Title: Nuclear pore complex protein Nup54 (Nup54) in Rattus norvegicus

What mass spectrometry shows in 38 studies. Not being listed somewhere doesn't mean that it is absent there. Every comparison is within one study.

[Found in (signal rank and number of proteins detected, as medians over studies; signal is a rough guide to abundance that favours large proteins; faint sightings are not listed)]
  spermatocytes — #230 of 4300 (1 study)
  spermatids — #230 of 4200 (1 study)
  Sertoli cells — #280 of 4400 (1 study)
  R28 cells — #360 of 4200 (1 study)
  thymus — #910 of 3800 (1 study)
  neurointermediate lobe of pituitary — #1300 of 7400 (2 studies, 1200 to 1400)
  heart primordium — #1300 of 7200 (1 study)
  primitive heart tube — #1600 of 7100 (1 study)
  INS-1 832/13 cells — #1300 of 3200 (1 study)
  INS-1E cells — #1900 of 6300 (2 studies, 1600 to 2300)
  astrocytes — #1500 of 3700 (1 study)
  spleen — #1300 of 2600 (1 study)
  atrial cardiomyocytes — #1900 of 4400 (1 study)
  glomerulus — #2300 of 6200 (1 study)
  lateral septum — #1800 of 3800 (1 study)
  lung — #2100 of 5100 (3 studies, 1800 to 3200)
  RCS cells — #1700 of 3400 (1 study)
  cultured neuronal cells — #2500 of 6300 (1 study)
  cardiomyocytes — #2100 of 4000 (3 studies, 2000 to 2200)
  NR8383 cells — #2500 of 6000 (1 study)
  heart — #2800 of 6400 (3 studies, 590 to 4100)
  kidney — #3000 of 7300 (3 studies, 1900 to 3200)
  liver — #2200 of 4100 (3 studies, 2200 to 3300)
  bone marrow mesenchymal stromal cells — #3100 of 7300 (1 study)
  frontal cortex — #3100 of 6700 (1 study)
  left atrium — #2900 of 5600 (1 study)
  kidney tubules — #3000 of 5900 (1 study)
  right atrium — #3100 of 5700 (1 study)
  right ventricle — #3000 of 5300 (1 study)
  spinal cord — #3200 of 5700 (2 studies, 2500 to 3800)
  testis — #2700 of 4200 (2 studies, 1700 to 3800)
  left ventricle — #3100 of 5400 (1 study)
  INS-1 cells — #3200 of 5000 (1 study)
  cerebellum molecular layer — #3300 of 5100 (1 study)
  submandibular gland — #3200 of 4700 (1 study)
  hippocampus — #4600 of 8500 (2 studies, 3900 to 5300)

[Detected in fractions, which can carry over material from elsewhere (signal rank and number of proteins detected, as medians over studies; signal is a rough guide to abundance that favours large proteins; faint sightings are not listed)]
  INS-1E cells, nucleus — #460 of 9300 (1 study)

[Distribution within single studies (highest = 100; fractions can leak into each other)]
  fractions of INS-1E cells: nucleus 100, whole 8, cytoplasm 4, membranes 1

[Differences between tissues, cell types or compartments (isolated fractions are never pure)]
  cardiac fibroblasts vs cardiomyocytes, in Rattus norvegicus: 2.6x lower (n=3)
  cytoplasm vs total lysate, in Rattus norvegicus INS-1E cells: 2.6x lower (n=3)
  membrane fraction vs total lysate, in Rattus norvegicus INS-1E cells: 20x lower (n=3)
  nucleus vs total lysate, in Rattus norvegicus INS-1E cells: 11x higher (n=3)